**Secreted proteins in the culture filtrate of the root endophyte Serendipita indica (rows 1–207 of 415)**

Serendipita indica is a basidiomycete fungus that colonizes plant roots as a beneficial endophyte. Wild-type mycelium was fragmented and regrown for three days in complete medium, and the proteins secreted into the culture filtrate were precipitated with ammonium sulfate and analysed. Many fungal secreted proteins are carbohydrate-active enzymes that act on plant or fungal cell walls, or small effector-like proteins.

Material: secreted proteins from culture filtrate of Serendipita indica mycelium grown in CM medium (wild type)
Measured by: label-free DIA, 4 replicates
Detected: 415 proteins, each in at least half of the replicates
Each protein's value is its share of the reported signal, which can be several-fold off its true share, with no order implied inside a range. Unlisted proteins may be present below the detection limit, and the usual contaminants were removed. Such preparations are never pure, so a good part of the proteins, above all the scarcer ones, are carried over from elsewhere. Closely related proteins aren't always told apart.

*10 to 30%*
gene_name	accession	protein
PIIN_04111	CCA70172	probable beta-glucosidase
PIIN_05456	CCA71519	hypothetical protein
PIIN_08982	CCA74995	hypothetical protein

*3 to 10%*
gene	protein_id	name
PIIN_02172	CCA68308	related to deacetylase
PIIN_02492	CCA68627	related to subtilisin-like serine protease
PIIN_10350	CCA76357	hypothetical protein

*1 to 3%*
gene	accession	description
PIIN_01237	CCA67406	hypothetical protein
PIIN_01528	CCA67701	hypothetical protein
PIIN_02410	CCA68547	hypothetical protein
PIIN_03211	CCA69312	FGB1 fungal glucan binding 1
PIIN_04487	CCA70550	hypothetical protein
PIIN_04842	CCA70906	hypothetical protein
PIIN_07640	CCA73687	related to alpha-glucosidase b
PIIN_08262	CCA74309	hypothetical protein
PIIN_09116	CCA75132	probable glucan 1,4-alpha-glucosidase
PIIN_09383	CCA75400	related to deuterolysin M35 metalloprotease-Laccaria bicolor
PIIN_10082	CCA76082	hypothetical protein
PIIN_10286	CCA76291	related to beta-1,3 exoglucanase

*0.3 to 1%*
gene_name	accession	protein
PIIN_00264	CCA66581	probable PEP4-aspartyl protease
PIIN_01377	CCA67548	related to serine protease
PIIN_01482	CCA67654	probable superoxide dismutase
PIIN_02169	CCA68305	related to deacetylase
PIIN_03687	CCA69746	hypothetical protein
PIIN_04141	CCA70202	hypothetical protein
PIIN_05222	CCA71283	hypothetical protein
PIIN_06594	CCA72657	related to cellulose 1,4-beta-cellobiosidase
PIIN_06613	CCA72676	hypothetical protein
PIIN_08288	CCA74335	related to Glucose oxidase
PIIN_08313	CCA74360	probable acetylxylan esterase
PIIN_08474	CCA74522	related to glyoxal oxidase precursor
PIIN_08942	CCA74962	related to metalloprotease
PIIN_10538	CCA76545	related to aspartic peptidase A1-Laccaria bicolor
PIIN_11801	CCA76163	related to triacylglycerol lipase V precursor

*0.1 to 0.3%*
gene_name	accession	protein
PIIN_00392	CCA66712	related to beta-glucosidase
PIIN_01641	CCA67817	probable KRE6-glucan synthase subunit
PIIN_01733	CCA78057	related to beta-mannanase
PIIN_02239	CCA68373	probable subtilisin-like serine protease
PIIN_02952	CCA77730	related to metalloprotease MEP1
PIIN_03542	CCA69603	related to chitinase
PIIN_04017	CCA70077	probable endopeptidase K
PIIN_04941	CCA71007	related to bacterial leucyl aminopeptidase precursor
PIIN_05108	CCA71172	hypothetical protein
PIIN_05440	CCA71503	probable GLR1-glutathione reductase (NADPH)
PIIN_05893	CCA71958	hypothetical protein
PIIN_06679	CCA72741	probable glucan 1,4-alpha-glucosidase
PIIN_07416	CCA73462	related to beta-glucosidase
PIIN_07425	CCA73471	hypothetical protein
PIIN_07977	CCA74023	related to alcohol oxidase
PIIN_08263	CCA74310	hypothetical protein
PIIN_08266	CCA74313	related to secreted protein-Streptomyces sviceus
PIIN_08301	CCA74348	probable Chitin deacetylase
PIIN_08668	CCA74708	hypothetical protein
PIIN_08672	CCA74712	hypothetical protein
PIIN_10157	CCA76157	hypothetical protein
PIIN_10523	CCA76530	probable Chitin deacetylase
PIIN_11581	CCA77604	hypothetical protein
PIIN_11737	CCA68307	hypothetical protein
PIIN_11800	CCA76162	related to esterase

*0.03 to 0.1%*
gene	protein_id	protein_name
PIIN_00073	CCA66387	related to endonuclease/exonuclease/phosphatase family protein-Neosartorya fischeri
PIIN_00112	CCA66426	probable carboxypeptidase
PIIN_00239	CCA66555	related to UTR2-cell wall protein
PIIN_00424	CCA66743	probable extracellular elastinolytic metalloproteinase precursor
PIIN_00697	CCA77983	related to expansin family protein-Laccaria bicolor
PIIN_01005	CCA67175	related to 5-nucleotidase precursor
PIIN_01141	CCA67309	hypothetical protein
PIIN_01192	CCA67361	probable cellulase precursor
PIIN_01243	CCA67412	hypothetical protein
PIIN_01375	CCA67546	related to carbonic anhydrase
PIIN_01508	CCA67681	probable glucan 1,3-beta-glucosidase
PIIN_01523	CCA67696	probable RPL40A-Ubiquitin
PIIN_01558	CCA67731	probable EXG1-exo-beta-1,3-glucanase (I/II), major isoform
PIIN_01867	CCA68000	hypothetical protein
PIIN_02021	CCA68155	related to rasp f 7 allergen
PIIN_02069	CCA68203	hypothetical protein
PIIN_02109	CCA68243	probable acetylxylan esterase (subclass of the carboxylic acid esterases)
PIIN_02555	CCA68690	related to KRE6-glucan synthase subunit
PIIN_02687	CCA68826	related to Glucose dehydrogenase [acceptor] precursor
PIIN_02864	CCA69005	related to 6-hydroxy-D-nicotine oxidase
PIIN_03186	CCA69287	hypothetical protein
PIIN_03526	CCA69587	probable HHF1-histone H4
PIIN_04380	CCA70441	hypothetical protein
PIIN_04585	CCA70649	related to GAS1-glycophospholipid-anchored surface glycoprotein
PIIN_04706	CCA70771	probable alpha-L-arabinofuranosidase precursor
PIIN_04911	CCA70978	related to glyoxaloxidase 2
PIIN_04931	CCA70998	related to bacterial leucyl aminopeptidase precursor
PIIN_05281	CCA71342	related to pathogenesis-related protein PR5K (thaumatin family)
PIIN_05728	CCA71793	probable Chitin deacetylase
PIIN_05901	CCA71966	hypothetical protein
PIIN_06296	CCA72362	probable endoglucanase
PIIN_06346	CCA72412	hypothetical protein
PIIN_06568	CCA72631	related to pepsin precursor (aspartate protease)
PIIN_07142	CCA73188	related to deacetylase
PIIN_07634	CCA73681	hypothetical protein
PIIN_08513	CCA74561	hypothetical protein
PIIN_08647	CCA74696	related to glyoxal oxidase precursor
PIIN_09023	CCA75038	related to glyoxaloxidase 2
PIIN_09211	CCA75227	related to endo-beta-1,3-glucanase of the cell wall
PIIN_09220	CCA75236	related to endo-1,3(4)-beta-glucanase
PIIN_09677	CCA75687	hypothetical protein
PIIN_09752	CCA75762	hypothetical protein
PIIN_09784	CCA75796	hypothetical protein
PIIN_11491	CCA77514	hypothetical protein

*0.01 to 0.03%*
gene	protein_id	description
PIIN_00195	CCA66511	related to YSA1-sugar-nucleotide hydrolase
PIIN_00201	CCA66516	probable beta-glucosidase
PIIN_00217	CCA66533	probable BMH1-14-3-3 protein epsilon
PIIN_00353	CCA66672	probable cellulose 1,4-beta-cellobiosidase II precursor
PIIN_00404	CCA66723	hypothetical protein
PIIN_00883	CCA67046	related to Glucose dehydrogenase [acceptor] precursor
PIIN_00969	CCA67135	hypothetical protein
PIIN_01175	CCA67345	hypothetical protein
PIIN_01190	CCA67360	probable cellulase precursor
PIIN_01198	CCA67367	related to glycoside hydrolase family 16 protein-Laccaria bicolor
PIIN_01737	CCA78062	related to peptide-n4-(n-acetyl-beta-d-glucosaminyl) asparaginase amidase N
PIIN_02117	CCA68252	related to glyceraldehyde 3-phosphate dehydrogenase
PIIN_02170	CCA68306	probable extracellular elastinolytic metalloproteinase precursor
PIIN_03013	CCA69113	related to endo-1,3(4)-beta-glucanase
PIIN_03039	CCA69140	probable beta-D-glucoside glucohydrolase
PIIN_03191	CCA69292	related to glyoxaloxidase 2
PIIN_03543	CCA69604	probable endochitinase
PIIN_03738	CCA69797	probable cellobiose dehydrogenase
PIIN_03797	CCA69858	related to Prolyl endopeptidase
PIIN_04167	CCA70228	hypothetical protein
PIIN_04364	CCA70425	probable endo-1,4-beta-xylanase
PIIN_04365	CCA70426	related to reticuline oxidase (berberine bridge enzyme)
PIIN_04543	CCA70606	hypothetical protein
PIIN_04685	CCA70750	related to aminopeptidase
PIIN_04707	CCA70772	probable alpha-L-arabinofuranosidase precursor
PIIN_05242	CCA71303	related to peptidyl-Lys metalloendopeptidase Precursor-Chlorophyllum molybdites
PIIN_05468	CCA71532	related to subtilisin-like serine protease
PIIN_05738	CCA71803	related to Para-nitrobenzyl esterase
PIIN_05825	CCA71890	hypothetical protein
PIIN_05886	CCA71951	probable endo-1,4-beta-xylanase B precursor
PIIN_06258	CCA72324	hypothetical protein
PIIN_06360	CCA72424	related to endo-1,4-beta-xylanase
PIIN_06786	CCA72850	hypothetical protein
PIIN_07076	CCA73122	hypothetical protein
PIIN_07261	CCA73306	hypothetical protein
PIIN_07307	CCA73352	related to C.elegans ZK688.3 protein and E.coli hpcEp
PIIN_07952	CCA73998	hypothetical protein
PIIN_08292	CCA74339	hypothetical protein
PIIN_08512	CCA74560	hypothetical protein
PIIN_08751	CCA74782	probable cellulase precursor
PIIN_08836	CCA74866	related to monophenol monooxygenase
PIIN_08859	CCA74889	related to glyoxal oxidase precursor
PIIN_09055	CCA75070	related to poly(rC)-binding protein 3
PIIN_09219	CCA75235	related to endo-1,3(4)-beta-glucanase
PIIN_10060	CCA76060	related to trehalase precursor
PIIN_10543	CCA76550	hypothetical protein
PIIN_11407	CCA77430	hypothetical protein

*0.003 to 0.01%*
symbol	accession	protein_name
PIIN_00313	CCA66630	related to fatty acid synthase, beta and alpha chains
PIIN_00416	CCA66735	probable adenosylhomocysteinase
PIIN_00628	CCA66867	probable AAP1-alanine/arginine aminopeptidase
PIIN_00902	CCA67065	hypothetical protein
PIIN_01065	CCA67232	related to bacterial leucyl aminopeptidase precursor
PIIN_01110	CCA67277	related to 60S ribosomal protein L36-Cryptococcus neoformans
PIIN_01259	CCA67428	hypothetical protein
PIIN_01324	CCA67495	hypothetical protein
PIIN_01472	CCA67643	hypothetical protein
PIIN_01478	CCA67649	related to endoglucanase c
PIIN_01611	CCA67787	related to HSP70 heat shock protein 70 (hsp70)
PIIN_02063	CCA68197	probable rho GDP dissociation inhibitor
PIIN_02346	CCA68482	probable RIC1 protein
PIIN_02752	CCA68892	probable cellulose 1,4-beta-cellobiosidase II precursor
PIIN_03008	CCA69108	probable translation elongation factor eEF-1 alpha chain
PIIN_03297	CCA69397	hypothetical protein
PIIN_03461	CCA69522	hypothetical protein
PIIN_03467	CCA69528	hypothetical protein
PIIN_03653	CCA69712	related to iron transport multicopper oxidase
PIIN_03736	CCA69795	probable acetylxylan esterase
PIIN_03934	CCA69994	related to Glucose oxidase
PIIN_03979	CCA70039	hypothetical protein
PIIN_03995	CCA70055	related to endo-1,4-beta-xylanase
PIIN_04497	CCA70560	related to EXG1-exo-beta-1,3-glucanase (I/II), major isoform
PIIN_04708	CCA70773	probable alpha-L-arabinofuranosidase precursor
PIIN_04932	CCA70999	related to bacterial leucyl aminopeptidase
PIIN_05020	CCA71085	hypothetical protein
PIIN_05427	CCA71490	related to triacylglycerol lipase V precursor
PIIN_05741	CCA71806	hypothetical protein
PIIN_05757	CCA71822	hypothetical protein
PIIN_05799	CCA71864	hypothetical protein
PIIN_06062	CCA72126	probable NADP-specific glutamate dehydrogenase
PIIN_06064	CCA72128	probable acetylxylan esterase
PIIN_06108	CCA72173	related to acid phosphatase precursor
PIIN_06155	CCA72220	related to family 61 endoglucanase
PIIN_06350	CCA72415	probable endo-1,4-beta-xylanase
PIIN_06461	CCA72524	hypothetical protein
PIIN_06486	CCA72549	related to mixed-linked glucanase precursor MLG1
PIIN_06498	CCA72561	hypothetical protein
PIIN_06517	CCA72580	related to glyoxal oxidase precursor
PIIN_06561	CCA72624	related to endo-1,3(4)-beta-glucanase
PIIN_06825	CCA72888	related to glucuronyl hydrolase Fragment-Agaricus bisporus
PIIN_07548	CCA73596	related to aspartic peptidase A1 Fragment-Laccaria bicolor
PIIN_07562	CCA73609	related to FAD binding domain protein-Neosartorya fischeri
PIIN_07689	CCA73734	probable serine-type carboxypeptidase f precursor
PIIN_07708	CCA73753	related to cell surface ferroxidase
PIIN_07743	CCA73789	probable RIB4-6,7-dimethyl-8-ribityllumazine synthase
PIIN_07768	CCA73814	probable Actin
PIIN_08286	CCA74333	related to polysaccharide lyase family 14 protein-Laccaria bicolor
PIIN_08427	CCA74474	related to mixed-linked glucanase precursor MLG1
PIIN_09230	CCA75246	related to NADPH quinone oxidoreductase homolog PIG3
PIIN_09540	CCA75550	hypothetical protein
PIIN_09783	CCA75795	related to Glucose oxidase
PIIN_09834	CCA75846	related to EXG1-exo-beta-1,3-glucanase (I/II), major isoform
PIIN_10182	CCA76189	hypothetical protein
PIIN_10430	CCA76437	hypothetical protein
PIIN_11860	CCA71389	hypothetical protein

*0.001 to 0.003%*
gene	accession	description
PIIN_04767	CCA70832	probable exochitinase

The most abundant proteins are typical secreted hydrolases, including a beta-glucosidase, subtilisin-like and metallo-proteases, deacetylases, a beta-1,3-exoglucanase and a glucoamylase-like enzyme. FGB1, a fungal beta-glucan-binding lectin, is also prominent. Many abundant entries are annotated only as hypothetical proteins, as expected for a fungal secretome that contains uncharacterized effector-like proteins. Values are each protein's percentage share of the total signal, not absolute amounts.